Title: si:dkey-57a22.15 Gamma-crystallin A, Danio rerio [B0UYP0]

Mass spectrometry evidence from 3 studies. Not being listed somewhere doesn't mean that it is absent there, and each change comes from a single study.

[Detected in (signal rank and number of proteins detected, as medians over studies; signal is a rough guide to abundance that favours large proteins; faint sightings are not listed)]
* embryo; no. 2100 of 7700 (1 study)
* larva; no. 3100 of 6000 (1 study)

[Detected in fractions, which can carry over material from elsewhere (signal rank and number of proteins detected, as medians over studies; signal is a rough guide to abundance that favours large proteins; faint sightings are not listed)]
* lens, nucleus; no. 120 of 1500 (1 study)
* lens, cortex; no. 380 of 1600 (1 study)

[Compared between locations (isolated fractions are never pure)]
* lens nucleus vs lens cortex — lens of adult wild-type AB zebrafish — 5.1-fold higher (n=3)